# Trypanosoma cruzi Nicastrin (TCDM_07300)

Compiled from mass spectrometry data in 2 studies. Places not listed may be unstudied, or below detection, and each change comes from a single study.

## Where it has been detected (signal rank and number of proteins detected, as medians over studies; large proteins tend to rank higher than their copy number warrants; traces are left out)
* cultured cells: #1700 of 3700 (1 study)

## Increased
* Trypanosoma cruzi Sylvio X10 metacyclic trypomastigotes purified from culture vs Trypanosoma cruzi Sylvio X10 epimastigotes from axenic culture | metacyclic trypomastigotes vs epimastigotes | 3.4x (n=4)
* Trypanosoma cruzi Sylvio X10 amastigotes purified from infected H9-C2 cardiomyocyte cultures vs Trypanosoma cruzi Sylvio X10 epimastigotes from axenic culture | amastigotes vs epimastigotes | 4x (n=4)
* Trypanosoma cruzi Sylvio X10 cell culture-derived trypomastigotes from infected H9-C2 cardiomyocyte cultures vs Trypanosoma cruzi Sylvio X10 epimastigotes from axenic culture | cell-derived trypomastigotes vs epimastigotes | 3.1x (n=4)